**FLAD1, FAD synthase, Sus scrofa**

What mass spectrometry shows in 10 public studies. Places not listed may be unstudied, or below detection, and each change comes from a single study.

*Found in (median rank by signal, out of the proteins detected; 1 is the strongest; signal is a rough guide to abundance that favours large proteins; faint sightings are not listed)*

- oocytes — no. 1000 of 1700 (1 study)
- pituitary gland — no. 2700 of 6400 (1 study)
- heart left ventricle — no. 2000 of 3500 (1 study)
- liver — no. 2700 of 5600 (1 study)
- stomach pylorus — no. 2100 of 3000 (1 study)
- pancreatic ductal organoids — no. 3500 of 8300 (1 study)
- pancreas — no. 3400 of 6900 (1 study)
- anterior pituitary cells — no. 3500 of 6400 (1 study)
- longissimus dorsi muscle — no. 3500 of 5100 (1 study)
- lung — no. 3900 of 6100 (1 study)